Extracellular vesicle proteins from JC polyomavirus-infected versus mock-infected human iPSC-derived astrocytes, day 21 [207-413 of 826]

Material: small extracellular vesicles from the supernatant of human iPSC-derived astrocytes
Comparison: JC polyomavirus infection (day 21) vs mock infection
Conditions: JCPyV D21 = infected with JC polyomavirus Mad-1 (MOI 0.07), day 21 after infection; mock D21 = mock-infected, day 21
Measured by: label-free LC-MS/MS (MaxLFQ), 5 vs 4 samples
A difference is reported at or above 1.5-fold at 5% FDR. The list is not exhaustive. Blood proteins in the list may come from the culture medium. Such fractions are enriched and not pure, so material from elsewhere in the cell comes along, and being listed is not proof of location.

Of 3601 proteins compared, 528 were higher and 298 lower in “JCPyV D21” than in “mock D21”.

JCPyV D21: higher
BUB3 Mitotic checkpoint protein BUB3 [O43684]: 5.2x, 5/5 agree
SAE1 SUMO-activating enzyme subunit 1 [Q9UBE0]: 5.2x, 5/5 agree
PSPC1 Paraspeckle component 1 [Q8WXF1]: 5.2x, 5/5 agree
HNRNPR Heterogeneous nuclear ribonucleoprotein R [O43390]: 5x, 5/5 agree
DNAJC9 DnaJ homolog subfamily C member 9 [Q8WXX5]: 4.9x, 5/5 agree
RBMX RNA-binding motif protein, X chromosome [P38159]: 4.9x, 5/5 agree
HNRNPM Heterogeneous nuclear ribonucleoprotein M [P52272]: 4.9x, 5/5 agree
SORT1 Sortilin [Q99523]: 4.9x, 5/5 agree
SNRPD3 Small nuclear ribonucleoprotein Sm D3 [P62318]: 4.9x, 5/5 agree
NUCB2 Nucleobindin-2 [P80303]: 4.9x, 5/5 agree
CDK1 Cyclin-dependent kinase 1 [P06493]: 4.8x, 5/5 agree
HNRNPAB Heterogeneous nuclear ribonucleoprotein A/B [Q99729]: 4.8x, 5/5 agree
HS2ST1 Heparan sulfate 2-O-sulfotransferase 1 [Q7LGA3]: 4.8x, 5/5 agree
COLGALT1 Procollagen galactosyltransferase 1 [Q8NBJ5]: 4.7x, 5/5 agree
UBA2 SUMO-activating enzyme subunit 2 [Q9UBT2]: 4.7x, 5/5 agree
ALYREF THO complex subunit 4 [Q86V81]: 4.6x, 5/5 agree
ELAVL1 ELAV-like protein 1 [Q15717]: 4.6x, 5/5 agree
DDX39B Spliceosome RNA helicase DDX39B [Q13838]: 4.5x, 5/5 agree
DHX9 ATP-dependent RNA helicase A [Q08211]: 4.4x, 5/5 agree
LMNB1 Lamin-B1 [P20700]: 4.3x, 5/5 agree
TRA2A Transformer-2 protein homolog alpha [Q13595]: 4.3x, 5/5 agree
DDX17 Probable ATP-dependent RNA helicase DDX17 [Q92841]: 4.2x, 5/5 agree
RPA3 Replication protein A 14 kDa subunit [P35244]: 4.1x, 5/5 agree
SNRPB/SNRPN Small nuclear ribonucleoprotein-associated proteins B and B' [P14678]: 4.1x, 5/5 agree
GOLIM4 Golgi integral membrane protein 4 [O00461]: 4x, 5/5 agree
RNPS1 RNA-binding protein with serine-rich domain 1 [Q15287]: 3.9x, 5/5 agree
XRCC5 X-ray repair cross-complementing protein 5 [P13010]: 3.9x, 5/5 agree
XRCC6 X-ray repair cross-complementing protein 6 [P12956]: 3.9x, 5/5 agree
SAMHD1 Deoxynucleoside triphosphate triphosphohydrolase SAMHD1 [Q9Y3Z3]: 3.9x, 5/5 agree
HNRNPH3 Heterogeneous nuclear ribonucleoprotein H3 [P31942]: 3.9x, 5/5 agree
CDCA3 Cell division cycle-associated protein 3 [Q99618]: 3.9x, 5/5 agree
SMARCC2 SWI/SNF complex subunit SMARCC2 [Q8TAQ2]: 3.8x, 5/5 agree
SNRPG/SNRPGP15 Small nuclear ribonucleoprotein G [P62308]: 3.8x, 5/5 agree
RPS8 Small ribosomal subunit protein eS8 [P62241]: 3.7x, 5/5 agree
IGF2R Cation-independent mannose-6-phosphate receptor [P11717]: 3.7x, 5/5 agree
APEX1 DNA repair nuclease/redox regulator APEX1 [P27695]: 3.6x, 5/5 agree
NCL Nucleolin [P19338]: 3.6x, 5/5 agree
STAU2 Double-stranded RNA-binding protein Staufen homolog 2 [Q9NUL3]: 3.6x, 5/5 agree
UBE2I SUMO-conjugating enzyme UBC9 [P63279]: 3.5x, 5/5 agree
KHSRP Far upstream element-binding protein 2 [Q92945]: 3.5x, 5/5 agree
GGH Gamma-glutamyl hydrolase [Q92820]: 3.5x, 5/5 agree
ACACA Acetyl-CoA carboxylase 1 [Q13085]: 3.5x, 5/5 agree
EMC1 ER membrane protein complex subunit 1 [Q8N766]: 3.5x, 5/5 agree
SFPQ Splicing factor, proline- and glutamine-rich [P23246]: 3.5x, 5/5 agree
PSME3 Proteasome activator complex subunit 3 [P61289]: 3.5x, 5/5 agree
SF3A3 Splicing factor 3A subunit 3 [Q12874]: 3.5x, 5/5 agree
FAM120A Constitutive coactivator of PPAR-gamma-like protein 1 [Q9NZB2]: 3.5x, 5/5 agree
SUB1 Activated RNA polymerase II transcriptional coactivator p15 [P53999]: 3.4x, 5/5 agree
SEC23IP SEC23-interacting protein [Q9Y6Y8]: 3.4x, 4/4 agree
SDF4 45 kDa calcium-binding protein [Q9BRK5]: 3.4x, 5/5 agree
BCL2L2/PABPN1 Bcl-2-like protein 2 [Q92843]: 3.4x, 5/5 agree
MAN2B1 Lysosomal alpha-mannosidase [O00754]: 3.4x, 5/5 agree
HNRNPA3 Heterogeneous nuclear ribonucleoprotein A3 [P51991]: 3.3x, 5/5 agree
DKC1 H/ACA ribonucleoprotein complex subunit DKC1 [O60832]: 3.3x, 5/5 agree
SPATS2L SPATS2-like protein [Q9NUQ6]: 3.3x, 5/5 agree
ANKHD1 Ankyrin repeat and KH domain-containing protein 1 [Q8IWZ3]: 3.2x, 4/4 agree
RSL1D1 Ribosomal L1 domain-containing protein 1 [O76021]: 3.2x, 5/5 agree
DR1 Protein Dr1 [Q01658]: 3.2x, 4/4 agree
HMGB2 High mobility group protein B2 [P26583]: 3.2x, 5/5 agree
HNRNPF Heterogeneous nuclear ribonucleoprotein F [P52597]: 3.2x, 5/5 agree
BPNT2 Golgi-resident adenosine 3',5'-bisphosphate 3'-phosphatase [Q9NX62]: 3.2x, 5/5 agree
POLR2B DNA-directed RNA polymerase II subunit RPB2 [P30876]: 3.1x, 5/5 agree
STAU1 Double-stranded RNA-binding protein Staufen homolog 1 [O95793]: 3.1x, 5/5 agree
ERLIN1 Erlin-1 [O75477]: 3.1x, 5/5 agree
SNRPF Small nuclear ribonucleoprotein F [P62306]: 3.1x, 5/5 agree
RPL3 Large ribosomal subunit protein uL3 [P39023]: 3.1x, 5/5 agree
RPL10 Large ribosomal subunit protein uL16 [P27635]: 3.1x, 5/5 agree
RPL18A Large ribosomal subunit protein eL20 [Q02543]: 3.1x, 5/5 agree
OXCT1 Succinyl-CoA:3-ketoacid coenzyme A transferase 1, mitochondrial [P55809]: 3x, 5/5 agree
DNAJC8 DnaJ homolog subfamily C member 8 [O75937]: 3x, 5/5 agree
SSB Lupus La protein [P05455]: 3x, 5/5 agree
RBBP7 Histone-binding protein RBBP7 [Q16576]: 3x, 5/5 agree
HNRNPD Heterogeneous nuclear ribonucleoprotein D0 [Q14103]: 3x, 5/5 agree
NDUFV1 NADH dehydrogenase [ubiquinone] flavoprotein 1, mitochondrial [P49821]: 3x, 2/2 agree
HNRNPH1 Heterogeneous nuclear ribonucleoprotein H [P31943]: 3x, 5/5 agree
RPL27A Large ribosomal subunit protein uL15 [P46776]: 2.9x, 5/5 agree
POLR2L DNA-directed RNA polymerases I, II, and III subunit RPABC5 [P62875]: 2.9x, 4/4 agree
NAGA Alpha-N-acetylgalactosaminidase [P17050]: 2.9x, 4/4 agree
HNRNPA1/HNRNPA1L2 Heterogeneous nuclear ribonucleoprotein A1 [P09651]: 2.9x, 5/5 agree
KIAA0319L Dyslexia-associated protein KIAA0319-like protein [Q8IZA0]: 2.9x, 5/5 agree
FUBP1 Far upstream element-binding protein 1 [Q96AE4]: 2.8x, 5/5 agree
THRAP3 Thyroid hormone receptor-associated protein 3 [Q9Y2W1]: 2.8x, 5/5 agree
ZW10 Centromere/kinetochore protein zw10 homolog [O43264]: 2.8x, 5/5 agree
RPL7A Large ribosomal subunit protein eL8 [P62424]: 2.8x, 5/5 agree
HMGN2 Non-histone chromosomal protein HMG-17 [P05204]: 2.8x, 4/4 agree
RPL14 Large ribosomal subunit protein eL14 [P50914]: 2.8x, 5/5 agree
PPIF Peptidyl-prolyl cis-trans isomerase F, mitochondrial [P30405]: 2.8x, 5/5 agree
G3BP2 Ras GTPase-activating protein-binding protein 2 [Q9UN86]: 2.8x, 5/5 agree
RPL18 Large ribosomal subunit protein eL18 [Q07020]: 2.8x, 5/5 agree
SRSF1 Serine/arginine-rich splicing factor 1 [Q07955]: 2.8x, 5/5 agree
PAPSS1 Bifunctional 3'-phosphoadenosine 5'-phosphosulfate synthase 1 [O43252]: 2.7x, 5/5 agree
CNOT1 CCR4-NOT transcription complex subunit 1 [A5YKK6]: 2.7x, 5/5 agree
RPS6 Small ribosomal subunit protein eS6 [P62753]: 2.7x, 5/5 agree
HNRNPA2B1 Heterogeneous nuclear ribonucleoproteins A2/B1 [P22626]: 2.7x, 5/5 agree
DDX42 ATP-dependent RNA helicase DDX42 [Q86XP3]: 2.7x, 5/5 agree
SET Protein SET [Q01105]: 2.7x, 5/5 agree
PMPCB Mitochondrial-processing peptidase subunit beta [O75439]: 2.7x, 3/3 agree
RPS24 Small ribosomal subunit protein eS24 [P62847]: 2.7x, 5/5 agree
SNU13 NHP2-like protein 1 [P55769]: 2.7x, 5/5 agree

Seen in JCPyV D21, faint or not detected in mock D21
CHD1 Chromodomain-helicase-DNA-binding protein 1 [O14646]: 4/5 replicates
SF3A1 Splicing factor 3A subunit 1 [Q15459]: 5/5 replicates
NOSIP Nitric oxide synthase-interacting protein [Q9Y314]: 4/5 replicates
TPST2 Protein-tyrosine sulfotransferase 2 [O60704]: 5/5 replicates
SKA1 SKA complex subunit 1 [Q96BD8]: 4/5 replicates
DAZAP1 DAZ-associated protein 1 [Q96EP5]: 5/5 replicates
DDX18 ATP-dependent RNA helicase DDX18 [Q9NVP1]: 4/5 replicates
GINS3 DNA replication complex GINS protein PSF3 [Q9BRX5]: 5/5 replicates
UBE2G2 Ubiquitin-conjugating enzyme E2 G2 [P60604]: 4/5 replicates

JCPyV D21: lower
FYN Tyrosine-protein kinase Fyn [P06241]: 2.1x, 5/5 agree
CTNND1 Catenin delta-1 [O60716]: 2.1x, 5/5 agree
PPP1R16A Protein phosphatase 1 regulatory subunit 16A [Q96I34]: 2.1x, 5/5 agree
NHSL1 NHS-like protein 1 [Q5SYE7]: 2.1x, 5/5 agree
STON1 Stonin-1 [Q9Y6Q2]: 2x, 5/5 agree
CD200 OX-2 membrane glycoprotein [P41217]: 2x, 5/5 agree
BASP1 Brain acid soluble protein 1 [P80723]: 2x, 5/5 agree
TENM2 Teneurin-2 [Q9NT68]: 2x, 5/5 agree
DIP2C Disco interacting protein 2 homolog C [A0A0U1RQW6]: 2x, 5/5 agree
WARS1 Tryptophan--tRNA ligase, cytoplasmic [P23381]: 2x, 5/5 agree
RUFY3 Protein RUFY3 [Q7L099]: 2x, 4/4 agree
SLC26A2 Sulfate transporter [P50443]: 2x, 5/5 agree
PLSCR3 Phospholipid scramblase 3 [Q9NRY6]: 2x, 5/5 agree
RAD23A UV excision repair protein RAD23 homolog A [P54725]: 2x, 5/5 agree
DLG1 Disks large homolog 1 [Q12959]: 2x, 5/5 agree
TNIK TRAF2 and NCK-interacting protein kinase [Q9UKE5]: 2x, 5/5 agree
TOM1L2 TOM1-like protein 2 [Q6ZVM7]: 2x, 5/5 agree
GNG11 Guanine nucleotide-binding protein G(I)/G(S)/G(O) subunit gamma-11 [P61952]: 2x, 5/5 agree
NF2 Merlin [P35240]: 2x, 5/5 agree
DNPH1 5-hydroxymethyl-dUMP N-hydrolase [O43598]: 2x, 5/5 agree
WASF3 Actin-binding protein WASF3 [Q9UPY6]: 2x, 5/5 agree
TMEM132A Transmembrane protein 132A [Q24JP5]: 2x, 5/5 agree
EPHB2 Ephrin type-B receptor 2 [P29323]: 2x, 5/5 agree
LRSAM1 E3 ubiquitin-protein ligase LRSAM1 [Q6UWE0]: 2x, 5/5 agree
TMSB10 Thymosin beta-10 [P63313]: 2x, 5/5 agree
EHD1 EH domain-containing protein 1 [Q9H4M9]: 2x, 5/5 agree
SLC16A1 Monocarboxylate transporter 1 [P53985]: 2x, 5/5 agree
PLXNB1 Plexin-B1 [O43157]: 2x, 5/5 agree
PLEKHA4 Pleckstrin homology domain-containing family A member 4 [Q9H4M7]: 2x, 4/4 agree
PLXNA3 Plexin-A3 [P51805]: 1.9x, 5/5 agree
MEAK7 MTOR-associated protein MEAK7 [Q6P9B6]: 1.9x, 5/5 agree
NAV1 Neuron navigator 1 [Q8NEY1]: 1.9x, 5/5 agree
C1orf198 Uncharacterized protein C1orf198 [Q9H425]: 1.9x, 5/5 agree
PHLDA1 Pleckstrin homology-like domain family A member 1 [Q8WV24]: 1.9x, 5/5 agree
VDAC1 Non-selective voltage-gated ion channel VDAC1 [P21796]: 1.9x, 5/5 agree
NEO1 Neogenin [Q92859]: 1.9x, 5/5 agree
PPP2R5D Serine/threonine-protein phosphatase 2A 56 kDa regulatory subunit delta isoform [Q14738]: 1.9x, 5/5 agree
GAB1 GRB2-associated-binding protein 1 [Q13480]: 1.9x, 5/5 agree
ITGB1BP1 Integrin beta-1-binding protein 1 [O14713]: 1.9x, 3/3 agree
PLEKHA7 Pleckstrin homology domain-containing family A member 7 [Q6IQ23]: 1.9x, 5/5 agree
SH2B1 SH2B adapter protein 1 [Q9NRF2]: 1.9x, 5/5 agree
TMSB4X Thymosin beta-4 [P62328]: 1.9x, 5/5 agree
GGT1 Glutathione hydrolase 1 proenzyme [P19440]: 1.9x, 5/5 agree
BCAR1 Breast cancer anti-estrogen resistance protein 1 [P56945]: 1.9x, 3/3 agree
TOLLIP Toll-interacting protein [Q9H0E2]: 1.9x, 5/5 agree
TAGLN3 Transgelin-3 [Q9UI15]: 1.9x, 4/4 agree
MARCKS Myristoylated alanine-rich C-kinase substrate [P29966]: 1.9x, 5/5 agree
ADD1 Alpha-adducin [P35611]: 1.9x, 5/5 agree
NOL3 Nucleolar protein 3 [O60936]: 1.9x, 3/3 agree
PEA15 Astrocytic phosphoprotein PEA-15 [Q15121]: 1.9x, 5/5 agree
IGSF8 Immunoglobulin superfamily member 8 [Q969P0]: 1.9x, 5/5 agree
PAG1 Phosphoprotein associated with glycosphingolipid-enriched microdomains 1 [Q9NWQ8]: 1.9x, 5/5 agree
EZR Ezrin [P15311]: 1.9x, 5/5 agree
EHBP1 EH domain-binding protein 1 [Q8NDI1]: 1.9x, 5/5 agree
GNG7 Guanine nucleotide-binding protein G(I)/G(S)/G(O) subunit gamma-7 [O60262]: 1.9x, 5/5 agree
PLXNA1 Plexin-A1 [Q9UIW2]: 1.9x, 5/5 agree
PTPA Serine/threonine-protein phosphatase 2A activator [Q15257]: 1.9x, 5/5 agree
PRXL2B Prostamide/prostaglandin F synthase [Q8TBF2]: 1.9x, 4/4 agree
BMPR2 Bone morphogenetic protein receptor type-2 [Q13873]: 1.9x, 4/4 agree
MINK1 Misshapen-like kinase 1 [Q8N4C8]: 1.9x, 5/5 agree
MVB12B Multivesicular body subunit 12B [Q9H7P6]: 1.9x, 5/5 agree
CTTN Src substrate cortactin [Q14247]: 1.9x, 5/5 agree
PEPD Xaa-Pro dipeptidase [P12955]: 1.9x, 5/5 agree
MRAS Ras-related protein M-Ras [O14807]: 1.9x, 3/3 agree
CALD1 Caldesmon 1 [F8WE61]: 1.9x, 5/5 agree
DYSF Dysferlin [O75923]: 1.8x, 5/5 agree
FARP2 FERM, ARHGEF and pleckstrin domain-containing protein 2 [O94887]: 1.8x, 5/5 agree
WDR48 WD repeat-containing protein 48 [Q8TAF3]: 1.8x, 5/5 agree
MCC Colorectal mutant cancer protein [P23508]: 1.8x, 5/5 agree
GNG10 Guanine nucleotide-binding protein G(I)/G(S)/G(O) subunit gamma-10 [P50151]: 1.8x, 5/5 agree
TRAFD1 TRAF-type zinc finger domain-containing protein 1 [O14545]: 1.8x, 5/5 agree
CHMP5 Charged multivesicular body protein 5 [Q9NZZ3]: 1.8x, 5/5 agree
DTD1 D-aminoacyl-tRNA deacylase 1 [Q8TEA8]: 1.8x, 5/5 agree
CC2D1B Coiled-coil and C2 domain-containing protein 1B [Q5T0F9]: 1.8x, 5/5 agree
RGS19 Regulator of G-protein signaling 19 [P49795]: 1.8x, 5/5 agree
LANCL2 LanC-like protein 2 [Q9NS86]: 1.8x, 3/3 agree
CD81 CD81 antigen [P60033]: 1.8x, 5/5 agree
BAIAP2 BAR/IMD domain-containing adapter protein 2 [Q9UQB8]: 1.8x, 5/5 agree
PSPH Phosphoserine phosphatase [P78330]: 1.8x, 5/5 agree
ARL4C ADP-ribosylation factor-like protein 4C [P56559]: 1.8x, 5/5 agree
MAP4K5 Mitogen-activated protein kinase kinase kinase kinase 5 [Q9Y4K4]: 1.8x, 5/5 agree
ASS1 Argininosuccinate synthase [P00966]: 1.8x, 5/5 agree
MOB1A MOB kinase activator 1A [Q9H8S9]: 1.8x, 5/5 agree
USP6NL USP6 N-terminal-like protein [Q92738]: 1.8x, 4/4 agree
GLIPR2 Golgi-associated plant pathogenesis-related protein 1 [Q9H4G4]: 1.8x, 5/5 agree
TBC1D10B TBC1 domain family member 10B [Q4KMP7]: 1.8x, 5/5 agree
SDC2 Syndecan-2 [P34741]: 1.8x, 5/5 agree
YES1 Tyrosine-protein kinase Yes [P07947]: 1.8x, 5/5 agree
PLCB1 1-phosphatidylinositol 4,5-bisphosphate phosphodiesterase beta-1 [Q9NQ66]: 1.8x, 5/5 agree
SSNA1 Microtubule nucleation factor SSNA1 [O43805]: 1.8x, 2/2 agree
ANTXR1 Anthrax toxin receptor 1 [Q9H6X2]: 1.8x, 5/5 agree
STK25 Serine/threonine-protein kinase 25 [O00506]: 1.8x, 5/5 agree
VPS37B Vacuolar protein sorting-associated protein 37B [Q9H9H4]: 1.8x, 5/5 agree
VPS25 Vacuolar protein-sorting-associated protein 25 [Q9BRG1]: 1.8x, 4/4 agree
YWHAG 14-3-3 protein gamma [P61981]: 1.8x, 5/5 agree
CTNNA1 Catenin alpha-1 [P35221]: 1.8x, 5/5 agree
TSC22D1 TSC22 domain family protein 1 [Q15714]: 1.8x, 5/5 agree
CRACD Capping protein-inhibiting regulator of actin dynamics [Q6ZU35]: 1.8x, 5/5 agree
PTGFRN Prostaglandin F2 receptor negative regulator [Q9P2B2]: 1.8x, 5/5 agree